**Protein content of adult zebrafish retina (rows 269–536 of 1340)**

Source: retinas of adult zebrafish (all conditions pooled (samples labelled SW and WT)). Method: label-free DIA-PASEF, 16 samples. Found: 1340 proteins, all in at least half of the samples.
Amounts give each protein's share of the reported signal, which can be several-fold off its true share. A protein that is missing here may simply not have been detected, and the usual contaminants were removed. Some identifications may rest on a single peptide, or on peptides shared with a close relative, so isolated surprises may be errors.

269. Serine/threonine-protein phosphatase 2A 55 kDa regulatory subunit B delta isoform (ppp2r2d) [Q6NY64] — 0.044%
270. Selenide, water dikinase 1 (sephs1) [Q7ZW38] — 0.044%
271. Catalase (cat) [Q9PT92] — 0.043%
272. CCR4-NOT transcription complex subunit 1 (cnot1) [A1A5H6] — 0.043%
273. Haloacid dehalogenase-like hydrolase domain-containing protein 3 (hdhd3) [Q7T012] — 0.043%
274. THO complex subunit 6 homolog (thoc6) [Q5XJS5] — 0.043%
275. Atypical kinase COQ8B, mitochondrial (coq8b) [A3QJU3] — 0.043%
276. Adenylosuccinate synthetase isozyme 2 (adss2) [Q568F6] — 0.042%, found in 15 of 16
277. Large ribosomal subunit protein uL16 (rpl10) [Q7ZV96] — 0.042%
278. Casein kinase II subunit beta (csnk2b) [Q91398] — 0.042%
279. Sperm-associated antigen 7 homolog (spag7) [Q7SYJ9] — 0.042%
280. Erlin-1 (erlin1) [Q58EG2] — 0.042%
281. Elongation factor G, mitochondrial (gfm1) [Q08BB1] — 0.042%
282. Mitochondrial Rho GTPase 1-A (rhot1a) [Q6NVC5] — 0.041%
283. Inositol 1,4,5-triphosphate receptor associated 2 (irag2) [Q5RHB5] — 0.041%
284. Receptor-type tyrosine-protein phosphatase F (ptprf) [A4IFW2] — 0.04%
285. Cadherin-2 (cdh2) [Q90275] — 0.04%
286. Ubiquitin-like protein 4A (ubl4a) [Q7ZWB2] — 0.04%
287. N-acetyltaurine hydrolase (pter) [Q0P3Z2] — 0.04%
288. Probable vesicular acetylcholine transporter-A (slc18a3a) [Q08C75] — 0.04%
289. Protein DDI1 homolog 2 (ddi2) [Q6TH22] — 0.04%
290. Dual specificity mitogen-activated protein kinase kinase 6 (map2k6) [Q9DGE0] — 0.04%
291. Sister chromatid cohesion protein PDS5 homolog A (pds5a) [A1L1F4] — 0.039%
292. Isoaspartyl peptidase/L-asparaginase (asrgl1) [Q5BKW9] — 0.039%
293. Activating signal cointegrator 1 complex subunit 3 (ascc3) [E7F8F4] — 0.039%, found in 15 of 16
294. Proteasome activator complex subunit 4B (psme4b) [F1R2X6] — 0.038%
295. Carnitine O-palmitoyltransferase 2, mitochondrial (cpt2) [Q5U3U3] — 0.038%
296. Probable thiopurine S-methyltransferase (tpmt) [Q504A5] — 0.038%
297. Regulator of nonsense transcripts 1 (upf1) [F1RCY6] — 0.038%
298. Eukaryotic translation initiation factor 3 subunit I (eif3i) [Q7ZV55] — 0.038%
299. Myosin, light chain 1, alkali; skeletal, fast (myl1) [Q6P0G6] — 0.038%
300. Ephrin-B2a (efnb2a) [O73874] — 0.038%
301. RAB11-binding protein RELCH homolog (relch) [Q6P6Y1] — 0.038%
302. Opsin-1, short-wave-sensitive 2 (opn1sw2) [Q9W6A8] — 0.038%, found in 15 of 16
303. Serine/threonine-protein kinase 3 (stk3) [Q7ZUQ3] — 0.038%
304. Nuclear pore complex protein Nup93 (dye) [Q7ZU29] — 0.038%
305. Selenide, water dikinase 3 (sephs3) [Q66I14] — 0.037%
306. Transcription elongation factor SPT6 (supt6h) [Q8UVK2] — 0.037%
307. THO complex subunit 5 homolog (thoc5) [Q6NY52] — 0.037%
308. Survival of motor neuron-related-splicing factor 30 (smndc1) [Q7ZV80] — 0.037%
309. Glycolipid transfer protein (gltp) [A2BG43] — 0.037%
310. Cytochrome c oxidase subunit 1 (mt-co1) [Q9MIY8] — 0.037%
311. Phosphatidylinositol-3-phosphatase SAC1-A (sacm1la) [A4VCH0] — 0.036%
312. Tryptophan--tRNA ligase, cytoplasmic (wars) [Q6PBS3] — 0.036%
313. Thioredoxin reductase-like selenoprotein T1a (selenot1a) [Q802F2] — 0.035%
314. Solute carrier family 12 member 2 (slc12a2) [A0A0G2KTI4] — 0.035%
315. EKC/KEOPS complex subunit TPRKB (tprkb) [F1QZ15] — 0.035%
316. Pancreatic progenitor cell differentiation and proliferation factor A (ppdpfa) [Q6PFP3] — 0.035%
317. Eukaryotic translation initiation factor 3 subunit D (eif3d) [Q6TH15] — 0.035%
318. Vacuolar protein-sorting-associated protein 36 (vps36) [Q7ZVK4] — 0.034%
319. Transmembrane protein 201 (tmem201) [A4IG66] — 0.034%
320. Omega-amidase NIT2 (nit2) [Q4VBV9] — 0.034%
321. Eukaryotic translation initiation factor 6 (eif6) [Q6ZM19] — 0.033%
322. mRNA-capping enzyme (rngtt) [Q6NY98] — 0.033%
323. Chaperone Ric-8A (ric8a) [Q642H7] — 0.033%
324. 26S proteasome non-ATPase regulatory subunit 11B (psmd11b) [F1QGH9] — 0.033%
325. 3-dehydrosphinganine reductase (kdsr) [F1QWW8] — 0.033%
326. Ubiquinone biosynthesis monooxygenase COQ6, mitochondrial (coq6) [F1RAX8] — 0.033%
327. Glycoprotein-N-acetylgalactosamine 3-beta-galactosyltransferase 1-A (c1galt1la) [Q08BL3] — 0.033%, found in 15 of 16
328. Protein LZIC (lzic) [Q6DHH7] — 0.032%
329. Partner of Y14 and mago (pym1) [Q6PH11] — 0.032%
330. Secretogranin-3 (scg3) [A3KQQ9] — 0.032%
331. Ufm1-specific protease 2 (ufsp2) [Q7T347] — 0.032%, found in 14 of 16
332. Pre-mRNA 3'-end-processing factor FIP1 (fip1l1) [Q5XJD3] — 0.032%
333. RNA transcription, translation and transport factor protein (rtraf) [Q7ZUH1] — 0.032%
334. Large ribosomal subunit protein eL20 (rpl18a) [Q7ZWJ4] — 0.032%
335. MTOR-associated protein MEAK7 (meak7) [Q1LWV7] — 0.032%
336. Receptor for retinol uptake stra6 (stra6) [F1RAX4] — 0.032%
337. tRNA N6-adenosine threonylcarbamoyltransferase (osgep) [Q5RHZ6] — 0.032%
338. 2-oxoadipate dehydrogenase complex component E1 (dhtkd1) [Q5PRA2] — 0.031%
339. Obg-like ATPase 1 (ola1) [Q7ZU42] — 0.031%
340. Glutathione S-transferase LANCL1 (lancl1) [Q90ZL2] — 0.031%
341. Glycerophosphocholine cholinephosphodiesterase ENPP6 (enpp6) [Q5BKW7] — 0.031%
342. Uroporphyrinogen decarboxylase (urod) [Q9PTS2] — 0.031%
343. ATPase inhibitor B, mitochondrial (atp5if1b) [Q1LYB6] — 0.031%
344. Small nuclear ribonucleoprotein E (snrpe) [Q7ZUG0] — 0.031%
345. Glycylpeptide N-tetradecanoyltransferase 2 (nmt2) [A7YT82] — 0.03%
346. Histone deacetylase 9-B (hdac9b) [Q6PBI4] — 0.03%
347. Protein jagunal homolog 1-A (jagn1a) [Q5XJX0] — 0.03%
348. Dynamin-1-like protein (dnm1l) [Q7SXN5] — 0.03%
349. COP9 signalosome complex subunit 3 (cops3) [Q6P2U9] — 0.03%
350. Vacuolar protein sorting-associated protein 51 homolog (vps51) [Q155U0] — 0.03%
351. 3-hydroxyisobutyryl-CoA hydrolase, mitochondrial (hibch) [Q58EB4] — 0.03%
352. Disks large homolog 4 (dlg4) [Q6R005] — 0.03%
353. Junction-mediating and -regulatory protein (jmy) [Q6NVC9] — 0.03%
354. Anion exchange protein 3 (Slc4a3) [A0A096X8J7] — 0.03%
355. NAD-dependent protein deacetylase sirtuin-2 (sirt2) [Q7ZVK3] — 0.029%
356. SUMO-conjugating enzyme UBC9-A (ube2ia) [Q9W6H5] — 0.029%
357. ATP synthase mitochondrial F1 complex assembly factor 1 (atpaf1) [Q1L987] — 0.029%
358. Adenosine deaminase (ada) [Q6DG22] — 0.029%
359. Interferon regulatory factor 2-binding protein 1 (irf2bp1) [Q1LV17] — 0.029%
360. Protein RCC2 homolog (rcc2) [Q6NYE2] — 0.029%
361. Ragulator complex protein LAMTOR2 (lamtor2) [Q6DEG4] — 0.029%
362. Trans-1,2-dihydrobenzene-1,2-diol dehydrogenase (dhdh) [Q642M9] — 0.029%
363. Protein mago nashi homolog (magoh) [Q566Y8] — 0.029%
364. ADP-ribosylation factor-like protein 6 (arl6) [Q5M9P8] — 0.029%
365. Complex III assembly factor LYRM7 (LYRM7) [A5PLG0] — 0.028%
366. Eukaryotic translation initiation factor 2A (eif2a) [Q4QRJ7] — 0.028%
367. Protein ABHD14A (abhd14a) [Q1LV46] — 0.028%
368. Mitochondrial fission regulator 1-like (mtfr1l) [Q7T3E8] — 0.028%
369. A-kinase anchor protein SPHKAP (sphkap) [Q1LV19] — 0.028%
370. Endoplasmic reticulum membrane protein complex subunit 7 (emc7) [Q5TYV0] — 0.028%
371. Mitochondrial intermembrane space import and assembly protein 40 (chchd4) [Q6DEI8] — 0.028%
372. Phytanoyl-CoA hydroxylase-interacting protein-like (phyhipl) [A4QNW7] — 0.028%
373. Protein YIPF4 (yipf4) [Q6NYF1] — 0.028%
374. Mth938 domain-containing protein (aamdc) [Q502H1] — 0.028%
375. CUGBP Elav-like family member 3 (celf3) [Q9IBD1] — 0.028%
376. Ubiquitin-like domain-containing CTD phosphatase 1 (ublcp1) [Q6DI37] — 0.028%
377. Zinc finger CCCH domain-containing protein 15 (zc3h15) [Q803J8] — 0.027%
378. Prefoldin subunit 1 (pfdn1) [Q5D016] — 0.027%
379. Transmembrane protein 120A-A (tmem120aa) [A3KNK1] — 0.027%
380. Exportin-T (xpot) [Q5SPJ8] — 0.027%
381. Glucose-induced degradation protein 8-B homolog (gid8b) [E7FGY2] — 0.027%
382. ADP-ribosylation factor-like protein 6-interacting protein 4 (arl6ip4) [Q502P0] — 0.027%
383. Kynurenine--oxoglutarate transaminase 3 (kyat3) [Q7T3E5] — 0.027%, found in 15 of 16
384. NADH-ubiquinone oxidoreductase chain 4 (mt-nd4) [Q9MIY1] — 0.027%
385. Protein CWC15 homolog (cwc15) [Q6IQU4] — 0.027%
386. Probable protein BRICK1 (brk1) [Q6IQ86] — 0.026%
387. Probable cytosolic iron-sulfur protein assembly protein ciao1 (ciao1) [Q6P0D9] — 0.026%
388. Coronin-1C-A (coro1ca) [B0R0D7] — 0.026%
389. Lissencephaly-1 homolog B (pafah1b1b) [Q803D2] — 0.026%
390. Ankyrin repeat and SOCS box protein 11 (asb11) [Q70X92] — 0.026%
391. Protein disulfide-isomerase tmx3a (tmx3a) [A0A8M1N5Y4] — 0.026%
392. RNA-binding protein with serine-rich domain 1 (rnps1) [Q6PG31] — 0.026%
393. F-box only protein 50 (nccrp1) [Q568V3] — 0.026%
394. ER membrane protein complex subunit 6 (emc6) [Q6P0F0] — 0.026%
395. Casein kinase I isoform gamma-1 (csnk1g1) [Q5PRD4] — 0.026%
396. Ganglioside-induced differentiation-associated protein 2 (gdap2) [Q66HX8] — 0.026%, found in 13 of 16
397. NEDD4-binding protein 1 (n4bp1) [Q1LVK9] — 0.026%
398. Protein Hikeshi (hikeshi) [Q568T4] — 0.026%
399. ATPase GET3 (get3) [Q6IQE5] — 0.026%
400. CUGBP Elav-like family member 1 (celf1) [Q9IBD0] — 0.025%
401. Nuclear cap-binding protein subunit 2 (ncbp2) [Q8JGR6] — 0.025%
402. Phosphatidylinositide phosphatase SAC2 (inpp5f) [A8E7C5] — 0.025%
403. PTB domain-containing engulfment adapter protein 1 (gulp1) [Q32PV0] — 0.025%
404. Enhancer of mRNA-decapping protein 4 (edc4) [Q1LUT1] — 0.025%
405. RNA-binding motif protein, X chromosome (rbmx) [Q7ZWA3] — 0.025%
406. CUGBP Elav-like family member 4 (celf4) [Q6DGV1] — 0.025%, found in 13 of 16
407. E3 UFM1-protein ligase 1 (ufl1) [Q6PGY6] — 0.025%
408. Protein THEM6 (them6) [B0JZP3] — 0.025%
409. Glutamine amidotransferase-like class 1 domain-containing protein 1 (gatd1) [Q3B7H1] — 0.025%
410. Charged multivesicular body protein 4b (chmp4b) [Q7ZVC4] — 0.024%
411. Ras-related protein Rab-4A (rab4a) [Q6PHI9] — 0.024%
412. Zinc finger protein 687b (znf687b) [F6NSX9] — 0.024%
413. WD40 repeat-containing protein SMU1 (smu1) [Q7ZVA0] — 0.024%
414. Nuclear receptor ROR-alpha B (rorab) [F1QJF4] — 0.024%, found in 15 of 16
415. Eukaryotic translation initiation factor 3 subunit C (eif3c) [Q6PFQ2] — 0.024%
416. Malignant T-cell-amplified sequence 1 (mcts1) [Q7ZV34] — 0.024%
417. Mitochondrial glutathione transporter SLC25A40 (slc25a40) [Q6DHC3] — 0.024%
418. S-methyl-5'-thioadenosine phosphorylase (mtap) [Q7ZV22] — 0.023%
419. mRNA export factor (rae1) [Q7ZWF0] — 0.023%
420. 4-trimethylaminobutyraldehyde dehydrogenase B (aldh9a1b) [Q802W2] — 0.023%
421. Ankyrin repeat and sterile alpha motif domain-containing protein 1B (anks1b) [A5PMU4] — 0.023%
422. E3 ubiquitin-protein ligase mib1 (mib1) [Q804S5] — 0.023%
423. Transformation/transcription domain-associated protein (trrap) [A0A0R4ITC5] — 0.023%
424. Contactin-1a (cntn1a) [Q8AXZ4] — 0.023%
425. GDP-Man:Man(3)GlcNAc(2)-PP-Dol alpha-1,2-mannosyltransferase (alg11) [Q7ZW24] — 0.023%, found in 12 of 16
426. Glyceraldehyde-3-phosphate dehydrogenase (gapdh) [Q5XJ10] — 0.023%
427. Glycerate kinase (glyctk) [Q08BL7] — 0.022%
428. Eukaryotic translation initiation factor 3 subunit J-A (eif3ja) [Q7SXU0] — 0.022%
429. Succinate dehydrogenase [ubiquinone] cytochrome b small subunit B, mitochondrial (sdhdb) [Q68FN7] — 0.022%
430. Methionine aminopeptidase 1 (metap1) [Q4QRK0] — 0.022%
431. Isochorismatase domain-containing protein 1 (isoc1) [Q08C33] — 0.022%
432. Serine/threonine-protein kinase N2 (pkn2) [A7MBL8] — 0.022%
433. V-type proton ATPase subunit C 1-A (atp6v1c1a) [Q7T385] — 0.022%
434. SH3 domain-binding glutamic acid-rich-like protein 2 (sh3bgrl2) [Q6GMK7] — 0.022%
435. Ubiquitin-fold modifier-conjugating enzyme 1 (ufc1) [Q6DEN0] — 0.022%
436. N-acylneuraminate cytidylyltransferase A (cmasa) [Q0E671] — 0.022%
437. N-fatty-acyl-amino acid synthase/hydrolase PM20D1.2 (pm20d1.2) [Q08BB2] — 0.021%
438. Dynein, cytoplasmic 1, intermediate chain 2a (dync1i2a) [E7F6H7] — 0.021%, found in 15 of 16
439. Protein scribble homolog (scrib) [Q4H4B6] — 0.021%
440. Transmembrane protein 256 (tmem256) [Q568J8] — 0.021%
441. GTPase NRas (nras) [P79737] — 0.021%
442. Protein transport protein Sec31A (sec31a) [Q7SYD5] — 0.021%
443. Prominin-1-A (prom1a) [Q9W735] — 0.021%
444. U4/U6 small nuclear ribonucleoprotein Prp31 (prpf31) [Q7SXM7] — 0.021%
445. Peptidyl-prolyl cis-trans isomerase NIMA-interacting 4 (pin4) [Q503Y7] — 0.021%
446. Histone deacetylase 3 (hdac3) [Q803C3] — 0.021%
447. Charged multivesicular body protein 1b (chmp1b) [Q7ZVB1] — 0.021%
448. Probable cationic amino acid transporter (slc7a14a) [B0UYF2] — 0.021%
449. Receptor expression-enhancing protein 5 (reep5) [Q6PBX9] — 0.021%
450. Catenin alpha-1 (ctnna1) [Q9PVF8] — 0.021%
451. RAB7A-interacting MON1-CCZ1 complex subunit 1 (rimoc1) [A8Y5U1] — 0.02%
452. TATA box-binding protein-like 1 (tbpl1) [Q5U385] — 0.02%
453. Endoplasmic reticulum-Golgi intermediate compartment protein 3 (ergic3) [Q803I2] — 0.02%, found in 14 of 16
454. Large proline-rich protein BAG6 (Bag6) [A3KPW9] — 0.02%
455. RNA polymerase-associated protein LEO1 (leo1) [Q6NYV9] — 0.02%
456. Optic atrophy 3 protein homolog (opa3) [Q1L9A2] — 0.02%, found in 14 of 16
457. SUMO-conjugating enzyme UBC9-B (ube2ib) [Q9DDJ0] — 0.02%
458. Elongation factor Ts, mitochondrial (tsfm) [A1A5Z3] — 0.02%
459. BRO1 domain-containing protein BROX (brox) [A3KQV2] — 0.02%
460. THO complex subunit 1 (thoc1) [Q7SYB2] — 0.02%
461. Myoneurin (mynn) [Q7ZVR6] — 0.02%
462. Macoilin-2 (maco1b/Maco1a) [Q2TLY1] — 0.02%
463. Actin-related protein 2-A (actr2a) [Q7SXW6] — 0.02%
464. Kinase D-interacting substrate of 220 kDa B (kidins220b) [Q7T163] — 0.02%, found in 15 of 16
465. Nucleoredoxin (nxn) [Q503L9] — 0.019%
466. Small ubiquitin-related modifier 1 (sumo1) [Q7SZR5] — 0.019%
467. Phosphatidylinositol-3,5-bisphosphate 3-phosphatase MTMR2 (mtmr2) [A0JMK5] — 0.019%
468. Synaptobrevin homolog YKT6 (ykt6) [Q7ZUN8] — 0.019%
469. Tuftelin-interacting protein 11 (tfip11) [Q6DI35] — 0.019%
470. Atypical kinase COQ8A, mitochondrial (coq8a) [Q5RGU1] — 0.019%
471. H/ACA ribonucleoprotein complex subunit 3 (nop10) [Q6DRH5] — 0.019%
472. Calcium-activated potassium channel subunit alpha-1a (kcnma1a) [B7ZC96] — 0.019%
473. Phospholysine phosphohistidine inorganic pyrophosphate phosphatase (lhpp) [A5PLK2] — 0.019%
474. Rab3 GTPase-activating protein catalytic subunit (rab3gap1) [Q6NUV0] — 0.019%
475. ER membrane protein complex subunit 3 (emc3) [Q7SXW4] — 0.019%
476. Speckle targeted PIP5K1A-regulated poly(A) polymerase (tut1) [Q4KMD7] — 0.018%
477. N(6)-adenosine-methyltransferase subunit METTL3 (mettl3) [F1R777] — 0.018%
478. Ribosomal protein S6 kinase alpha-6 (rps6ka6) [Q6PFQ0] — 0.018%
479. BBSome complex member BBS5 (bbs5) [Q7ZWB7] — 0.018%
480. Protein flightless-1 homolog (flii) [F8WK50] — 0.018%
481. Rho-related GTP-binding protein RhoA-D (rhoad) [Q6DHE8] — 0.018%
482. Pre-mRNA-splicing factor SPF27 (bcas2) [Q5RKQ0] — 0.018%
483. Chitinase domain-containing protein 1 (chid1) [Q7SYK0] — 0.018%
484. Chromodomain-helicase-DNA-binding protein 8 (chd8) [B0R0I6] — 0.018%
485. 4-hydroxyphenylpyruvate dioxygenase (hpd) [Q6TGZ5] — 0.018%, found in 15 of 16
486. RNA-splicing ligase RtcB homolog (rtcb) [Q6NZS4] — 0.018%
487. NADH-ubiquinone oxidoreductase chain 5 (mt-nd5) [Q9MIY0] — 0.018%
488. Eukaryotic translation initiation factor 3 subunit M (eif3m) [Q7T3B0] — 0.018%
489. V-type proton ATPase subunit C 1-B (atp6v1c1b) [Q5XIY6] — 0.018%
490. Alpha-endosulfine (ensa) [Q1L8X2] — 0.018%
491. WW domain-binding protein 11 (wbp11) [Q6P0D5] — 0.017%
492. Inosine-5'-monophosphate dehydrogenase 2 (impdh2) [B0UXP9] — 0.017%
493. Nucleoporin SEH1 (seh1l) [Q6TGU2] — 0.017%
494. CaM kinase-like vesicle-associated protein (camkv) [Q7SY49] — 0.017%
495. D-2-hydroxyglutarate dehydrogenase, mitochondrial (d2hgdh) [A1L258] — 0.017%
496. Large ribosomal subunit protein uL10m (mrpl10) [Q5BJB7] — 0.017%
497. Serine/threonine-protein phosphatase 4 catalytic subunit B (ppp4cb) [A9JRC7] — 0.017%
498. Proton-coupled zinc antiporter SLC30A9, mitochondrial (slc30a9) [Q5PQZ3] — 0.017%
499. Leucine-rich repeat-containing protein 59 (lrrc59) [Q6NWG1] — 0.017%
500. Cleavage and polyadenylation specificity factor subunit 1 (cpsf1) [A0A0R4IC37] — 0.017%
501. Uracil phosphoribosyltransferase homolog (uprt) [Q6NYU7] — 0.017%
502. Anamorsin (ciapin1) [Q6AZB3] — 0.017%
503. Target of rapamycin complex subunit lst8 (mlst8) [Q803V5] — 0.017%
504. Protein kinase C iota type (prkci) [Q90XF2] — 0.017%
505. Casein kinase I isoform delta-B (csnk1db/csnk1da) [Q6P3K7] — 0.017%
506. Cytosolic endo-beta-N-acetylglucosaminidase (engase) [A1L251] — 0.016%
507. Tubulin-specific chaperone E (tbce) [Q5U378] — 0.016%
508. Acetylcholinesterase (ache) [Q9DDE3] — 0.016%
509. Ras-related protein Rab-18-B (rab18b) [Q6DHC1] — 0.016%
510. Cyclin-Y-like protein 1 (ccnyl1) [Q08CI4] — 0.016%
511. Iron-sulfur clusters transporter ABCB7, mitochondrial (abcb7) [E7F6F7] — 0.016%
512. Cadherin-related family member 1a (cdhr1a) [Q6B3P0] — 0.016%
513. UMP-CMP kinase (cmpk) [Q7ZWE9] — 0.016%
514. Disks large homolog 1 (dlg1) [Q5PYH6] — 0.016%
515. Mitochondrial import inner membrane translocase subunit TIM50 (timm50) [Q6NWD4] — 0.016%
516. Serine/threonine-protein phosphatase 4 regulatory subunit 2-B (ppp4r2b) [A1L1M4] — 0.016%
517. Dipeptidyl peptidase 9 (dpp9) [A0A2R8QP51] — 0.016%
518. SWI/SNF-related matrix-associated actin-dependent regulator of chromatin subfamily B member 1-A (smarcb1a) [Q5U379] — 0.016%
519. Ran-binding protein 10 (ranbp10) [Q1LUS8] — 0.016%
520. D-aminoacyl-tRNA deacylase 1 (dtd1) [F1QGC8] — 0.016%
521. NAD(+) hydrolase SARM1 (sarm1) [F1QWA8] — 0.016%
522. H/ACA ribonucleoprotein complex subunit 1 (gar1) [Q7ZVE0] — 0.016%
523. Protein rapunzel (rpz) [F1QUP1] — 0.016%
524. GTP cyclohydrolase 1 feedback regulatory protein (gchfr) [Q6PBT6] — 0.016%
525. PHD finger protein 14 (phf14) [A0A286Y9D1] — 0.016%, found in 14 of 16
526. Cytoplasmic tRNA 2-thiolation protein 1 (ctu1) [Q803X1] — 0.015%
527. NBAS subunit of NRZ tethering complex (nbas) [Q5TYW4] — 0.015%
528. WD repeat-containing protein 91 (wdr91) [Q6TEN6] — 0.015%
529. Transcriptional adapter 2-beta (tada2b) [Q503N9] — 0.015%, found in 12 of 16
530. Damage-control phosphatase ARMT1 (armt1) [Q58EM4] — 0.015%
531. Erlin-2 (erlin2) [A3QK16] — 0.015%
532. Calsyntenin-1 (clstn1) [F1R520] — 0.015%
533. Nuclease EXOG, mitochondrial (exog) [Q502K1] — 0.015%
534. Disks large homolog 2 (dlg2) [Q5PYH7] — 0.015%
535. CTP synthase 1 (ctps1) [Q6PEI7] — 0.015%
536. Homeobox protein OTX1 A (otx1a/otx2/otx1b) [Q90267] — 0.015%